SR1IP1 BTB/POZ domain-containing protein SR1IP1 in Arabidopsis thaliana

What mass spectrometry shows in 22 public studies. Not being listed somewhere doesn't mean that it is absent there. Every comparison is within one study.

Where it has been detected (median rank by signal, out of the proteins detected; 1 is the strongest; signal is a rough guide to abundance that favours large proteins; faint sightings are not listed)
rosette  rank 2100 of 4600 (2 studies)
leaf  rank 1900 of 3200 (2 studies, 1600 to 2100)
shoot  rank 2300 of 4400 (3 studies, 2300 to 2800)
seedling  rank 2700 of 5600 (6 studies, 2200 to 3700)
leaf epidermis (Arabidopsis thaliana with Fusarium graminearum)  rank 2300 of 3600 (1 study)
leaf epidermis  rank 2300 of 3700 (1 study)
whole plant  rank 3600 of 7500 (2 studies, 2300 to 4900)

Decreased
pNHP1 line vs wild type, in leaves of 28-day-old Arabidopsis thaliana plants: 1.5× (n=3)
pNHP2 line vs wild type, in leaves of 28-day-old Arabidopsis thaliana plants: 2.2× (n=3)
gun1-101 clpc1 double mutant (20 days) vs wild type (11 days), in seedlings of Arabidopsis thaliana Col-0: 2× (n=3)
nitrogen starvation vs control with nitrogen, in Arabidopsis thaliana Col-0 plants: quantified only in control (n=4)

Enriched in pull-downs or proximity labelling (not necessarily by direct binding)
YFP-RH3 pull-down vs untransformed control, Pst DC3000 hrcC- inoculated, in anti-GFP pull-downs from leaves of adult Arabidopsis thaliana plants inoculated with Pseudomonas syringae pv. tomato DC3000 hrcC-: quantified only in RH3 hrcC- (n=3)
TurboID-YFP-LTI6b pull-down vs untagged rhm1-1 background, in streptavidin pull-downs from biotin-treated rhm1-1 mutant seedlings expressing TurboID-YFP-LTI6b vs streptavidin pull-downs from biotin-treated rhm1-1 mutant seedlings without TurboID construct: 73× (n=3)
TurboID-ROP6 pull-down vs TurboID-YFP alone, both IAA-treated, in streptavidin pull-downs from 7-day-old Arabidopsis thaliana seedlings expressing TurboID-Venus-ROP6 vs streptavidin pull-downs from 7-day-old Arabidopsis thaliana seedlings expressing TurboID-YFP: 2.6× (n=3)
NRL5-miniTurbo pull-down vs promoter-only YFP-miniTurbo, both on control plates, in miniTurbo proximity-labelling pull-downs from Arabidopsis thaliana seedlings: 2.9× (n=6)
NRL5-miniTurbo pull-down vs promoter-only YFP-miniTurbo, both under low water potential, in miniTurbo proximity-labelling pull-downs from Arabidopsis thaliana seedlings: 3× (n=4)
NRL5 P335L-miniTurbo pull-down vs promoter-only YFP-miniTurbo, both on control plates, in miniTurbo proximity-labelling pull-downs from Arabidopsis thaliana seedlings: 2.5× (n=6)

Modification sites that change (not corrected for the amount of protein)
K148 ubiquitination (K-ε-GG) (Q66GP0): dexamethasone (10 µM, 6 h, VND7 induction) vs mock, in VND7-VP16-GR line, in 10-day-old Arabidopsis thaliana seedlings: 1.7× lower (n=4)